# Indoleacetylglycine

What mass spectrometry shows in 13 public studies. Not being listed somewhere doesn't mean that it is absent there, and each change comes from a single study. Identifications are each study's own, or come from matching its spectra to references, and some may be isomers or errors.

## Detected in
- blood plasma (Mus musculus); 3 studies
- blood serum (Mus musculus); 3 studies
- urine (Homo sapiens); 2 studies
- blood plasma (Mus musculus with Plasmodium chabaudi); 1 study
- heart (Mus musculus); 1 study
- cecal contents (Mus musculus); 1 study
- colon mucosa (Mus musculus); 1 study
- stomach contents (Mus musculus); 1 study
- proximal small intestine contents (Mus musculus); 1 study
- mid small intestine contents (Mus musculus); 1 study
- distal small intestine contents (Mus musculus); 1 study
- right ventricle (Rattus norvegicus); 1 study
- blood plasma (Rattus norvegicus); 1 study

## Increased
- amoxicillin vs vehicle [luminal contents of the cecum of C57BL/6 mice]: 5.1-fold (n=6)
- amoxicillin vs vehicle [luminal contents of the colon of C57BL/6 mice]: 3.4-fold (n=5)

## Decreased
- db/db diabetic vs db/m control, both at daytime (ZT5) [EDTA blood plasma of 10-month-old male db/db mice vs EDTA blood plasma of 10-month-old male db/m mice]: 2.3-fold (n=4)
- Plasmodium chabaudi infection vs uninfected [plasma of female NZO/HILtJ mice]: 1.5-fold (n=10)
- offspring high-fat diet vs control diet, mothers on control diet [serum of adult male C57BL/6J mice]: 2.2-fold (n=7)